**Mus musculus Rimbp3 (RIMS-binding protein 3)**

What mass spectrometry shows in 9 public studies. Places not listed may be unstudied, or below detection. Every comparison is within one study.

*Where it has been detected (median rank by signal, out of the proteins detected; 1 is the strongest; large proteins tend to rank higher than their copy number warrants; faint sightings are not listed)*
  testis | rank 1700 of 5200 (5 studies, 420 to 2900)
  round spermatids | rank 2100 of 6100 (2 studies, 1400 to 2900)
  lineage-negative bone marrow cells | rank 2700 of 4000 (1 study)
  spermatocytes | rank 4800 of 7000 (1 study)

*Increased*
  early diplotene vs late pachytene spermatocytes, in sorted male germ cells from mouse testis: 2.4x (n=3)

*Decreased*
  Mov10l1 conditional knockout vs littermate control, in testes of adult mice: 8.6x (n=5)
  NHWD870 (4 mg/kg, 3 weeks) vs untreated, in testis of six-week-old male C57 mice: 1.8x (n=3)